Proteins in extracellular vesicles released by vehicle-treated human RL95-2 endometrial cells (1 to 359 of 1438)

RL95-2 is a human endometrial adenocarcinoma cell line often used as a model of receptive endometrial epithelium. The cells were kept in phenol red-free medium with charcoal-stripped fetal bovine serum, which removes hormone-like activity, and then given only cyclodextrin for 24 h. Cyclodextrin is the carrier used to dissolve the estrogen and progesterone given to the other groups. Extracellular vesicles were collected from the conditioned medium by differential centrifugation, ultrafiltration and size exclusion chromatography.

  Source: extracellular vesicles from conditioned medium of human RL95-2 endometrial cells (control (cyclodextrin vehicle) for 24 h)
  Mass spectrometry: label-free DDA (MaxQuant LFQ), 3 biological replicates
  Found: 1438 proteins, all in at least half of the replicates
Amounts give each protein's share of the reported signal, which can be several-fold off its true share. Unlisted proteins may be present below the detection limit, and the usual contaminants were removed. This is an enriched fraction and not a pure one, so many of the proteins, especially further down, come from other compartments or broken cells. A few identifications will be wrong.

rank,symbol,protein name,abundance (%),usual location
1,H2BC21/H2BC17,Histone H2B type 2-E,16,nucleus and chromosome
2,H2AC20,Histone H2A type 2-C,12,nucleus and chromosome
3,H4C1,Histone H4,10,nucleus and chromosome
4,HIST2H3A,Histone H3.2,7.2,nucleus and chromosome
5,OLFM4,Olfactomedin-4,6.9,secreted and extracellular space
6,HIST1H2BC,Histone H2B type 1,4,nucleus and chromosome
7,H1-2,Histone H1.2,2.7,nucleus and chromosome
8,CSE1L,Exportin-2,2.5,cytoplasm and nucleus
9,LGALS3BP,Galectin-3-binding protein,2.3,secreted and extracellular space
10,H3-7,Histone H3-7,1.9,nucleus and chromosome
11,H2AX,Histone H2AX,1.1,nucleus and chromosome
12,BMP1,Bone morphogenetic protein 1,1,Golgi and secreted
13,ACTG1,"Actin, cytoplasmic 2",0.9,cytoplasm and cytoskeleton
14,ANXA2/ANXA2P2,Annexin A2,0.53,secreted and extracellular space
15,LAMA5,Laminin subunit alpha-5,0.52,secreted and extracellular space
16,H2AZ2/H2AZ1,Histone H2A.V,0.51,nucleus and chromosome
17,ACTC1/ACTA1/ACTA2/…,"Actin, alpha cardiac muscle 1",0.47,cytoplasm and cytoskeleton
18,LAMB1,Laminin subunit beta-1,0.47,secreted and extracellular space
19,LAMC1,Laminin subunit gamma-1,0.46,secreted and extracellular space
20,BANF1,Barrier-to-autointegration factor,0.43,nucleus and chromosome
21,AGRN,Agrin,0.43,secreted and extracellular space
22,SLC3A2,Amino acid transporter heavy chain SLC3A2,0.41,apical cell membrane and cell membrane
23,CD9,CD9 antigen,0.39,cell membrane and membrane
24,MACROH2A1,Core histone macro-H2A.1,0.38,nucleus and chromosome
25,RPS27A,Ubiquitin-ribosomal protein eS31 fusion protein,0.37,cytoplasm and nucleus
26,PSMD8,26S proteasome non-ATPase regulatory subunit 8,0.36,
27,CLTC,Clathrin heavy chain 1,0.35,cytoplasmic vesicle membrane and membrane
28,GAPDH,Glyceraldehyde-3-phosphate dehydrogenase,0.33,cytoplasm and cytosol
29,H2AC21,Histone H2A type 2-B,0.33,nucleus and chromosome
30,YWHAZ,14-3-3 protein zeta/delta,0.26,cytoplasm and melanosome
31,HSPB1,Heat shock protein beta-1,0.25,cytoplasm and nucleus
32,EEF1A1/EEF1A1P5,Elongation factor 1-alpha 1,0.25,cytoplasm and nucleus
33,CCAR2,Cell cycle and apoptosis regulator protein 2,0.24,nucleus and cytoplasm
34,HMGXB3,HMG domain-containing protein 3,0.23,nucleus
35,PLAU,Urokinase-type plasminogen activator,0.21,
36,CTNNA1,Catenin alpha-1,0.21,cytoplasm and cytoskeleton
37,CFH,Complement factor H,0.21,secreted
38,ITGB4,Integrin beta-4,0.2,cell membrane and cell junction
39,MYL6,Myosin light polypeptide 6,0.19,
40,H1-0,Histone H1.0,0.18,nucleus and chromosome
41,S100A6,Protein S100-A6,0.17,nucleus and cytoplasm
42,COL5A1,Collagen alpha-1(V) chain,0.17,secreted and extracellular space
43,HSP90AA1,Heat shock protein HSP 90-alpha,0.17,nucleus and cytoplasm
44,CLU,Clusterin,0.17,secreted and cytoplasm
45,COL4A1,Collagen alpha-1(IV) chain,0.16,secreted and extracellular space
46,XRCC5,X-ray repair cross-complementing protein 5,0.16,nucleus and nucleolus
47,SDCBP,Syntenin-1,0.16,cell junction and focal adhesion
48,S100A11,Protein S100-A11,0.16,cytoplasm and nucleus
49,ANXA1,Annexin A1,0.16,nucleus and cytoplasm
50,EIF2S2,Eukaryotic translation initiation factor 2 subunit 2,0.15,cytoplasm and cytosol
51,S100A9,Protein S100-A9,0.15,secreted and cytoplasm
52,XRCC6,X-ray repair cross-complementing protein 6,0.14,nucleus and chromosome
53,COL12A1,Collagen alpha-1(XII) chain,0.14,secreted and extracellular space
54,TINAGL1,Tubulointerstitial nephritis antigen-like,0.13,secreted
55,PPIA,Peptidyl-prolyl cis-trans isomerase A,0.13,cytoplasm and secreted
56,TUBB4B,Tubulin beta-4B chain,0.13,cytoplasm and cytoskeleton
57,HSPG2,Basement membrane-specific heparan sulfate proteoglycan core protein,0.13,secreted and extracellular space
58,ACLY,ATP-citrate synthase,0.12,cytoplasm and cytosol
59,THBS1,Thrombospondin-1,0.12,secreted and cell surface
60,KRT8,"Keratin, type II cytoskeletal 8",0.11,cytoplasm and nucleus
61,SPTBN1,"Spectrin beta chain, non-erythrocytic 1",0.11,cytoplasm and cytoskeleton
62,HMCN1,Hemicentin-1,0.11,secreted and extracellular space
63,IGFBP7,Insulin-like growth factor-binding protein 7,0.11,secreted
64,PTGFRN,Prostaglandin F2 receptor negative regulator,0.11,endoplasmic reticulum and Golgi
65,RPS8,Small ribosomal subunit protein eS8,0.11,cytoplasm and membrane
66,TUBA1B,Tubulin alpha-1B chain,0.11,cytoplasm and cytoskeleton
67,PSMB2,Proteasome subunit beta type-2,0.11,cytoplasm and nucleus
68,CLTA,Clathrin light chain A,0.11,cytoplasmic vesicle membrane and membrane
69,FGFBP1,Fibroblast growth factor-binding protein 1,0.11,secreted and extracellular space
70,MYH9,Myosin-9,0.11,cytoplasm and cytoskeleton
71,COL4A2,Collagen alpha-2(IV) chain,0.1,secreted and extracellular space
72,NTN4,Netrin-4,0.1,secreted and extracellular space
73,HSP90AB1,Heat shock protein HSP 90-beta,0.1,cytoplasm and melanosome
74,ATP1A1,Sodium/potassium-transporting ATPase subunit alpha-1,0.1,cell membrane and basolateral cell membrane
75,NF1,Neurofibromin,0.1,nucleus and nucleolus
76,HSPA8,Heat shock cognate 71 kDa protein,0.1,cytoplasm and melanosome
77,RPL14,Large ribosomal subunit protein eL14,0.098,cytoplasm
78,FOLR1,Folate receptor alpha,0.095,cell membrane and apical cell membrane
79,YBX1,Y-box-binding protein 1,0.094,cytoplasm and nucleus
80,RAP1B/RAP1BL,Ras-related protein Rap-1b,0.094,cell membrane and cytoplasm
81,LAMA3,Laminin subunit alpha-3,0.089,secreted and extracellular space
82,RPS6,Small ribosomal subunit protein eS6,0.089,cytoplasm and nucleus
83,GPC1,Glypican-1,0.087,cell membrane and endosome
84,HMGA1,High mobility group protein HMG-I/HMG-Y,0.085,nucleus and chromosome
85,FBLN1,Fibulin-1,0.084,secreted and extracellular space
86,KRT19,"Keratin, type I cytoskeletal 19",0.084,
87,BSG,Basigin,0.084,melanosome and cell membrane
88,SLC7A5,Large neutral amino acids transporter small subunit 1,0.083,apical cell membrane and cell membrane
89,RPL15,Large ribosomal subunit protein eL15,0.083,cytoplasm
90,SUB1,Activated RNA polymerase II transcriptional coactivator p15,0.083,nucleus
91,PKM,Pyruvate kinase PKM,0.082,cytoplasm and nucleus
92,VCP,Transitional endoplasmic reticulum ATPase,0.081,cytoplasm and cytosol
93,B2M,Beta-2-microglobulin,0.081,secreted and cell surface
94,ATP1B3,Sodium/potassium-transporting ATPase subunit beta-3,0.081,apical cell membrane and basolateral cell membrane
95,TOP1,DNA topoisomerase 1,0.081,nucleus and nucleolus
96,TACSTD2,Tumor-associated calcium signal transducer 2,0.08,membrane
97,PRDX1,Peroxiredoxin-1,0.08,cytoplasm and melanosome
98,EIF4A1,Eukaryotic initiation factor 4A-I,0.079,cytoplasm and perinuclear region
99,ACTN4,Alpha-actinin-4,0.079,nucleus and cytoplasm
100,PSMA2,Proteasome subunit alpha type-2,0.078,cytoplasm and nucleus
101,TRIP11,Thyroid receptor-interacting protein 11,0.078,Golgi and cytoplasm
102,CCT7,T-complex protein 1 subunit eta,0.078,cytoplasm
103,SFN,14-3-3 protein sigma,0.078,cytoplasm and nucleus
104,RPL21,Large ribosomal subunit protein eL21,0.078,cytoplasm and cytosol
105,PSMA6,Proteasome subunit alpha type-6,0.077,cytoplasm and nucleus
106,S100A8,Protein S100-A8,0.077,secreted and cytoplasm
107,PSMA5,Proteasome subunit alpha type-5,0.077,cytoplasm and nucleus
108,CRABP2,Cellular retinoic acid-binding protein 2,0.076,cytoplasm and endoplasmic reticulum
109,A0A3Q1MNN6,,0.075,
110,GNAS,Guanine nucleotide-binding protein G(s) subunit alpha isoforms short,0.074,cell membrane
111,RPL6,Large ribosomal subunit protein eL6,0.074,cytoplasm and cytosol
112,JUP,Junction plakoglobin,0.074,cell junction and adherens junction
113,RPL7A,Large ribosomal subunit protein eL8,0.072,cytoplasm
114,COL3A1,Collagen alpha-1(III) chain,0.072,secreted and extracellular space
115,RPL4,Large ribosomal subunit protein uL4,0.072,cytoplasm
116,ITGB1,Integrin beta-1,0.071,cell membrane and cell projection
117,RPL35A,Large ribosomal subunit protein eL33,0.07,cytoplasm
118,LDHA,L-lactate dehydrogenase A chain,0.07,cytoplasm
119,ENO1,Alpha-enolase,0.069,cytoplasm and cell membrane
120,RPS16,Small ribosomal subunit protein uS9,0.069,cytoplasm and nucleus
121,TUBA1D/TUBA3,Tubulin alpha-1D chain,0.069,cytoplasm and cytoskeleton
122,RAC1,Ras-related C3 botulinum toxin substrate 1,0.068,cell membrane and melanosome
123,PFN1,Profilin-1,0.067,cytoplasm and cytoskeleton
124,MUC16,Mucin-16,0.066,cell membrane and secreted
125,RAB1A,Ras-related protein Rab-1A,0.065,Golgi and endoplasmic reticulum
126,RPS11,Small ribosomal subunit protein uS17,0.065,cytoplasm and nucleus
127,CFL1,Cofilin-1,0.065,nucleus and cytoplasm
128,CD81,CD81 antigen,0.064,cell membrane and basolateral cell membrane
129,PSMA1,Proteasome subunit alpha type-1,0.064,cytoplasm and nucleus
130,HLA-B,"HLA class I histocompatibility antigen, B alpha chain",0.064,cell membrane and endoplasmic reticulum
131,NUMA1,Nuclear mitotic apparatus protein 1,0.064,nucleus and nucleoplasm
132,PSMA7,Proteasome subunit alpha type-7,0.063,cytoplasm and nucleus
133,ANXA5,Annexin A5,0.063,
134,RPS2,Small ribosomal subunit protein uS5,0.063,cytoplasm and nucleus
135,IGFBP3,Insulin-like growth factor-binding protein 3,0.063,secreted and nucleus
136,SLC1A5,Neutral amino acid transporter B(0),0.063,cell membrane and melanosome
137,TUBB5,Tubulin beta-5 chain,0.062,cytoplasm and cytoskeleton
138,RPL18,Large ribosomal subunit protein eL18,0.06,cytoplasm and cytosol
139,CCT5,T-complex protein 1 subunit epsilon,0.06,cytoplasm and cytoskeleton
140,CCT6A,T-complex protein 1 subunit zeta,0.059,cytoplasm
141,SDC1,Syndecan-1,0.059,membrane and secreted
142,S100A10,Protein S100-A10,0.059,
143,CCT2,T-complex protein 1 subunit beta,0.058,cytoplasm
144,SLC44A2,Choline transporter-like protein 2,0.057,cell membrane and mitochondrion
145,TXN,Thioredoxin,0.057,nucleus and cytoplasm
146,MACROH2A2,Core histone macro-H2A.2,0.057,nucleus and chromosome
147,PSMB4,Proteasome subunit beta type-4,0.056,cytoplasm and nucleus
148,SDC4,Syndecan-4,0.055,membrane and secreted
149,NQO1,NAD(P)H dehydrogenase [quinone] 1,0.054,cytoplasm and cytosol
150,RALA,Ras-related protein Ral-A,0.054,cell membrane and cleavage furrow
151,RPS4,Small ribosomal subunit protein eS4,0.053,
152,PSMB1,Proteasome subunit beta type-1,0.053,cytoplasm and nucleus
153,PSMA4,Proteasome subunit alpha type-4,0.051,cytoplasm and nucleus
154,H1-3,Histone H1.3,0.051,nucleus and chromosome
155,TIMP3,Metalloproteinase inhibitor 3,0.051,secreted and extracellular space
156,CALM2/CALM3/CALM1,Calmodulin-2,0.051,cytoplasm and cytoskeleton
157,APP,Amyloid-beta precursor protein,0.051,cell membrane and membrane
158,ART4,Ecto-ADP-ribosyltransferase 4,0.05,cell membrane
159,PSMA3,Proteasome subunit alpha type-3,0.05,cytoplasm and nucleus
160,ITGB6,Integrin beta-6,0.049,cell membrane and cell junction
161,CCT3,T-complex protein 1 subunit gamma,0.049,cytoplasm
162,RAN,GTP-binding nuclear protein Ran,0.049,nucleus and cytoplasm
163,ITGA3,Integrin alpha-3,0.049,cell membrane and cell projection
164,RPL8,Large ribosomal subunit protein uL2,0.049,cytoplasm
165,PDCD6IP,Programmed cell death 6-interacting protein,0.049,cytoplasm and cytosol
166,A0A3Q1M8I5,,0.048,
167,KRT7,"Keratin, type II cytoskeletal 7",0.048,cytoplasm
168,RPL18A,Large ribosomal subunit protein eL20,0.048,cytoplasm
169,LDHB,L-lactate dehydrogenase B chain,0.047,cytoplasm and mitochondrion
170,CDC42,Cell division control protein 42 homolog,0.047,cell membrane and midbody
171,RPL27A,Large ribosomal subunit protein uL15,0.047,cytoplasm
172,YWHAE,14-3-3 protein epsilon,0.047,nucleus and cytoplasm
173,RPL3,Large ribosomal subunit protein uL3,0.047,nucleus and nucleolus
174,ARHGDIB,Rho GDP-dissociation inhibitor 2,0.047,cytoplasm and cytosol
175,LAMB3,Laminin subunit beta-3,0.046,secreted and extracellular space
176,CCT4,T-complex protein 1 subunit delta,0.046,cytoplasm and melanosome
177,CCT8,T-complex protein 1 subunit theta,0.046,cytoplasm and cytoskeleton
178,MYRF,Myelin regulatory factor,0.046,endoplasmic reticulum and nucleus
179,H1-4,Histone H1.4,0.046,nucleus and chromosome
180,RHOA,Transforming protein RhoA,0.045,cell membrane and cytoplasm
181,CTNND1,Catenin delta-1,0.045,cell junction and adherens junction
182,NME2/NME2P1,Nucleoside diphosphate kinase B,0.045,cytoplasm and cell projection
183,EEF2,Elongation factor 2,0.045,cytoplasm and nucleus
184,EZR,Ezrin,0.044,apical cell membrane and cell projection
185,LGALS1,Galectin-1,0.044,secreted and extracellular space
186,YWHAQ,14-3-3 protein theta,0.044,cytoplasm
187,RPL13,Large ribosomal subunit protein eL13,0.044,cytoplasm
188,HP1BP3,Heterochromatin protein 1-binding protein 3,0.044,nucleus and chromosome
189,HNRNPC,Heterogeneous nuclear ribonucleoproteins C1/C2,0.044,nucleus
190,RPS26,Small ribosomal subunit protein eS26,0.043,cytoplasm and cytosol
191,ALDOA,Fructose-bisphosphate aldolase A,0.043,cytoplasm and myofibril
192,H1-10,Histone H1.10,0.043,nucleus and chromosome
193,ARRDC1,Arrestin domain-containing protein 1,0.043,cell membrane
194,TCP1,T-complex protein 1 subunit alpha,0.042,cytoplasm and cytosol
195,HSPA1B/HSPA1A,Heat shock 70 kDa protein 1B,0.042,cytoplasm and cytoskeleton
196,GOLM1,Golgi membrane protein 1,0.042,Golgi
197,PSMB7,Proteasome subunit beta type-7,0.042,cytoplasm and nucleus
198,LAMC2,Laminin subunit gamma-2,0.042,secreted and extracellular space
199,RPL17,Large ribosomal subunit protein uL22,0.041,cytoplasm
200,RPS9,Small ribosomal subunit protein uS4,0.041,cytoplasm and nucleus
201,PARP1,Poly [ADP-ribose] polymerase 1,0.041,chromosome and nucleus
202,RPL7,Large ribosomal subunit protein uL30,0.041,cytoplasm
203,RPS3A,Small ribosomal subunit protein eS1,0.04,cytoplasm and nucleus
204,CD47,Leukocyte surface antigen CD47,0.04,cell membrane
205,F1MVK1,,0.04,
206,FTH1,Ferritin heavy chain,0.04,cytoplasm and lysosome
207,RPS18,Small ribosomal subunit protein uS13,0.04,cytoplasm
208,TKT,Transketolase,0.04,
209,RPL32,Large ribosomal subunit protein eL32,0.039,cytoplasm
210,RPS13,Small ribosomal subunit protein uS15,0.039,cytoplasm and nucleus
211,GNB2,Guanine nucleotide-binding protein G(I)/G(S)/G(T) subunit beta-2,0.039,cytoplasm and perinuclear region
212,BST2,Bone marrow stromal antigen 2,0.039,Golgi and cell membrane
213,KRT18,"Keratin, type I cytoskeletal 18",0.039,nucleus and cytoplasm
214,EIF5A,Eukaryotic translation initiation factor 5A-1,0.039,cytoplasm and nucleus
215,RPL10/RPL10L,Large ribosomal subunit protein uL16,0.038,cytoplasm
216,LLGL1,Lethal(2) giant larvae protein homolog 1,0.038,early endosome membrane and Golgi
217,COMP,Cartilage oligomeric matrix protein,0.038,secreted and extracellular space
218,TPM4,Tropomyosin alpha-4 chain,0.038,cytoplasm and cytoskeleton
219,RPL36,Large ribosomal subunit protein eL36,0.038,cytoplasm and cytosol
220,TPR,Nucleoprotein TPR,0.037,nucleus and nuclear pore complex
221,ADAM10,Disintegrin and metalloproteinase domain-containing protein 10,0.037,cell membrane and Golgi
222,F1N160,,0.037,
223,RPL13A,Large ribosomal subunit protein uL13,0.037,cytoplasm
224,RPS3,Small ribosomal subunit protein uS3,0.037,cytoplasm and nucleus
225,EGFR,Epidermal growth factor receptor,0.037,cell membrane and endoplasmic reticulum
226,KPNB1,Importin subunit beta-1,0.036,cytoplasm and nucleus
227,TPP2,Tripeptidyl-peptidase 2,0.036,cytoplasm and nucleus
228,SLC2A3/SLC2A14,"Solute carrier family 2, facilitated glucose transporter member 3",0.036,cell membrane and perikaryon
229,MIF,Macrophage migration inhibitory factor,0.036,secreted and cytoplasm
230,LAMP1,Lysosome-associated membrane glycoprotein 1,0.036,lysosome and endosome membrane
231,ALPP,"Alkaline phosphatase, placental type",0.035,cell membrane
232,RPLP2,Large ribosomal subunit protein P2,0.035,
233,RAB6A/RAB6B,Ras-related protein Rab-6A,0.035,Golgi and cytoplasmic vesicle
234,CTNNB1,Catenin beta-1,0.035,cytoplasm and nucleus
235,VWA1,von Willebrand factor A domain-containing protein 1,0.034,secreted and extracellular space
236,RPL34,Large ribosomal subunit protein eL34,0.034,cytoplasm and cytosol
237,RPS23,Small ribosomal subunit protein uS12,0.034,cytoplasm and cytosol
238,SLC2A1,"Solute carrier family 2, facilitated glucose transporter member 1",0.034,cell membrane and melanosome
239,ARF3/ARF1/ARF2,ADP-ribosylation factor 3,0.034,Golgi and cytoplasm
240,FASN,Fatty acid synthase,0.034,cytoplasm and melanosome
241,GSTP1,Glutathione S-transferase P,0.034,cytoplasm and mitochondrion
242,RPL24,Large ribosomal subunit protein eL24,0.034,cytoplasm
243,PSMB3,Proteasome subunit beta type-3,0.034,cytoplasm and nucleus
244,EEF1G,Elongation factor 1-gamma,0.033,
245,PSMD1,26S proteasome non-ATPase regulatory subunit 1,0.033,
246,PSMB6,Proteasome subunit beta type-6,0.032,cytoplasm and nucleus
247,CNP,"2',3'-cyclic-nucleotide 3'-phosphodiesterase",0.032,membrane and melanosome
248,YWHAG,14-3-3 protein gamma,0.032,cytoplasm and cytosol
249,HMGB1,High mobility group protein B1,0.032,nucleus and chromosome
250,RPL27,Large ribosomal subunit protein eL27,0.032,cytoplasm and cytosol
251,TUBB1,Tubulin beta-1 chain,0.032,cytoplasm and cytoskeleton
252,CD44,CD44 antigen,0.032,cell membrane and cell projection
253,CD151,CD151 antigen,0.032,cell membrane
254,EHD1,EH domain-containing protein 1,0.031,recycling endosome membrane and early endosome membrane
255,RAB10,Ras-related protein Rab-10,0.031,cytoplasmic vesicle membrane and Golgi
256,RPL28,Large ribosomal subunit protein eL28,0.031,cytoplasm
257,SLC16A1,Monocarboxylate transporter 1,0.031,cell membrane and basolateral cell membrane
258,EPCAM,Epithelial cell adhesion molecule,0.03,lateral cell membrane and cell junction
259,GPI,Glucose-6-phosphate isomerase,0.03,cytoplasm and secreted
260,NRAS,GTPase NRas,0.029,cell membrane and Golgi
261,RAB11B/RAB11A,Ras-related protein Rab-11B,0.029,recycling endosome membrane and cytoplasmic vesicle
262,CD59,CD59 glycoprotein,0.029,cell membrane and secreted
263,KLK5,Kallikrein-5,0.029,secreted
264,FAT1,Protocadherin Fat 1,0.029,cell membrane and nucleus
265,HSPA5,Endoplasmic reticulum chaperone BiP,0.029,endoplasmic reticulum and melanosome
266,CDH1,Cadherin-1,0.028,cell junction and adherens junction
267,TRIM29,Tripartite motif-containing protein 29,0.028,cytoplasm and lysosome
268,HMGB3,High mobility group protein B3,0.028,nucleus and chromosome
269,RPL19,Large ribosomal subunit protein eL19,0.028,cytoplasm
270,PSMB8,Proteasome subunit beta type-8,0.028,cytoplasm and nucleus
271,NPM1,Nucleophosmin,0.028,nucleus and nucleolus
272,MYH14,Myosin-14,0.027,
273,CLTB,Clathrin light chain B,0.027,cytoplasmic vesicle membrane and membrane
274,TPT1,Translationally-controlled tumor protein,0.027,cytoplasm
275,RPL5,Large ribosomal subunit protein uL18,0.027,cytoplasm and nucleus
276,RPL29,Large ribosomal subunit protein eL29,0.027,cytoplasm
277,MATN2,Matrilin-2,0.027,secreted
278,HSP90B1,Endoplasmin,0.026,endoplasmic reticulum and sarcoplasmic reticulum lumen
279,PGK1,Phosphoglycerate kinase 1,0.026,cytoplasm and cytosol
280,SET,Protein SET,0.026,cytoplasm and cytosol
281,SPTAN1,"Spectrin alpha chain, non-erythrocytic 1",0.026,cytoplasm and cytoskeleton
282,RAP2B,Ras-related protein Rap-2b,0.026,recycling endosome membrane
283,CD55,Complement decay-accelerating factor,0.026,cell membrane and secreted
284,MFGE8,Lactadherin,0.026,membrane and secreted
285,RAB7A,Ras-related protein Rab-7a,0.025,cytoplasmic vesicle and phagosome membrane
286,MVP,Major vault protein,0.025,cytoplasm and nucleus
287,RAB5C,Ras-related protein Rab-5C,0.025,cell membrane and early endosome membrane
288,CLIP1,CAP-Gly domain-containing linker protein 1,0.025,cytoplasm and cytoskeleton
289,RPLP1,Large ribosomal subunit protein P1,0.025,
290,RPL30,Large ribosomal subunit protein eL30,0.025,cytoplasm
291,AHNAK,Neuroblast differentiation-associated protein AHNAK,0.025,nucleus
292,DSTN,Destrin,0.025,
293,FSTL1,Follistatin-related protein 1,0.025,secreted
294,LAMB2,Laminin subunit beta-2,0.025,secreted and extracellular space
295,HNRNPK,Heterogeneous nuclear ribonucleoprotein K,0.024,cytoplasm and nucleus
296,CDCP1,CUB domain-containing protein 1,0.024,cell membrane and secreted
297,PRDX2,Peroxiredoxin-2,0.024,cytoplasm
298,PLOD1,"Procollagen-lysine,2-oxoglutarate 5-dioxygenase 1",0.024,rough endoplasmic reticulum membrane
299,CAD,Multifunctional protein CAD,0.024,cytoplasm and nucleus
300,BASP1,Brain acid soluble protein 1,0.024,cell membrane and cell projection
301,GNG12,Guanine nucleotide-binding protein G(I)/G(S)/G(O) subunit gamma-12,0.024,cell membrane
302,PSMB5,Proteasome subunit beta type-5,0.024,cytoplasm and nucleus
303,CSF1,Macrophage colony-stimulating factor 1,0.024,cell membrane and secreted
304,SLC44A1,Choline transporter-like protein 1,0.024,cell membrane and mitochondrion
305,MYL12B/MYL9,Myosin regulatory light chain 12B,0.023,
306,YWHAB,14-3-3 protein beta/alpha,0.023,cytoplasm and melanosome
307,PODXL,Podocalyxin,0.023,apical cell membrane and cell projection
308,RPLP0,Large ribosomal subunit protein uL10,0.023,nucleus and cytoplasm
309,RPSA,Small ribosomal subunit protein uS2,0.023,cell membrane and cytoplasm
310,ATP2B4,Plasma membrane calcium-transporting ATPase 4,0.023,cell membrane and cell projection
311,HNRNPU,Heterogeneous nuclear ribonucleoprotein U,0.023,nucleus and chromosome
312,CTNNA2,Catenin alpha-2,0.023,cell membrane and cytoplasm
313,PSME2,Proteasome activator complex subunit 2,0.023,
314,GNAI3,Guanine nucleotide-binding protein G(i) subunit alpha-3,0.023,cytoplasm and cell membrane
315,TRIM28,Transcription intermediary factor 1-beta,0.023,nucleus
316,F11R,Junctional adhesion molecule A,0.022,cell junction and tight junction
317,FLNA,Filamin-A,0.022,cytoplasm and cell cortex
318,PHGDH,D-3-phosphoglycerate dehydrogenase,0.022,
319,UBA1,Ubiquitin-like modifier-activating enzyme 1,0.022,cytoplasm and mitochondrion
320,BEND5,BEN domain-containing protein 5,0.021,
321,XYLT1,Xylosyltransferase 1,0.021,Golgi and secreted
322,TPI1,Triosephosphate isomerase,0.021,cytoplasm
323,EEF1B2,Elongation factor 1-beta,0.021,
324,IGSF8,Immunoglobulin superfamily member 8,0.021,cell membrane
325,TMSB4,Thymosin beta-4,0.02,cytoplasm and cytoskeleton
326,GNB1,Guanine nucleotide-binding protein G(I)/G(S)/G(T) subunit beta-1,0.02,
327,ANXA6,Annexin A6,0.02,cytoplasm and melanosome
328,PAICS,Bifunctional phosphoribosylaminoimidazole carboxylase/phosphoribosylaminoimidazole succinocarboxamide synthetase,0.02,
329,TSG101,Tumor susceptibility gene 101 protein,0.02,cytoplasm and early endosome membrane
330,PDCD6,Programmed cell death protein 6,0.02,endoplasmic reticulum and cytoplasmic vesicle
331,PLSCR3,Phospholipid scramblase 3,0.02,mitochondrion and nucleus
332,SLC26A2,Sulfate transporter,0.02,cell membrane and apical cell membrane
333,WDR1,WD repeat-containing protein 1,0.02,cytoplasm and cytoskeleton
334,DERA,Deoxyribose-phosphate aldolase,0.02,cytoplasm and cytoplasmic granule
335,RPS15A,Small ribosomal subunit protein uS8,0.02,cytoplasm and nucleus
336,RPS24,Small ribosomal subunit protein eS24,0.02,cytoplasm and nucleus
337,EEA1,Early endosome antigen 1,0.02,cytoplasm and early endosome membrane
338,LSR,Lipolysis-stimulated lipoprotein receptor,0.019,cell membrane and cell junction
339,MYO1C,Unconventional myosin-Ic,0.019,cytoplasm and nucleus
340,RPS12,Small ribosomal subunit protein eS12,0.019,nucleus and nucleolus
341,ZNF33B,Zinc finger protein 33B,0.019,nucleus
342,CLSTN1,Calsyntenin-1,0.019,postsynaptic cell membrane and endoplasmic reticulum
343,ITGA6,Integrin alpha-6,0.019,cell membrane
344,SRSF2,Serine/arginine-rich splicing factor 2,0.019,nucleus and nucleoplasm
345,ALDH16A1,Aldehyde dehydrogenase family 16 member A1,0.019,
346,SRSF3,Serine/arginine-rich splicing factor 3,0.019,nucleus and cytoplasm
347,PPP2R1A,Serine/threonine-protein phosphatase 2A 65 kDa regulatory subunit A alpha isoform,0.019,cytoplasm and nucleus
348,HLA-DRA,"HLA class II histocompatibility antigen, DR alpha chain",0.019,cell membrane and endoplasmic reticulum
349,DYNLL1/DYNLL2,"Dynein light chain 1, cytoplasmic",0.019,cytoplasm and cytoskeleton
350,FAT2,Protocadherin Fat 2,0.019,cell membrane and cell junction
351,RACK1,Small ribosomal subunit protein RACK1,0.019,cell membrane and cytoplasm
352,SLC7A1,High affinity cationic amino acid transporter 1,0.019,cell membrane
353,PIBF1,Progesterone-induced-blocking factor 1,0.019,cytoplasm and cytoskeleton
354,PSME1,Proteasome activator complex subunit 1,0.018,
355,PLEC,Plectin,0.018,cytoplasm and cytoskeleton
356,PTK7,Inactive tyrosine-protein kinase 7,0.018,membrane and cell junction
357,DMBT1,Scavenger receptor cysteine-rich domain-containing protein DMBT1,0.018,secreted
358,SNRPB/SNRPN,Small nuclear ribonucleoprotein-associated protein B',0.018,cytoplasm and cytosol
359,SERINC5,Serine incorporator 5,0.018,cell membrane and cytoplasm

Core and linker histones dominate the top of the list, a common feature of vesicle preparations from cultured cells that likely reflects co-isolated chromatin. Classic vesicle markers such as CD9 and syntenin-1 are present, along with basement-membrane components (laminin alpha-5, beta-1 and gamma-1, agrin, collagen IV) and secreted proteins such as olfactomedin-4 and galectin-3-binding protein. The medium contained bovine serum, so some co-isolated serum material cannot be excluded.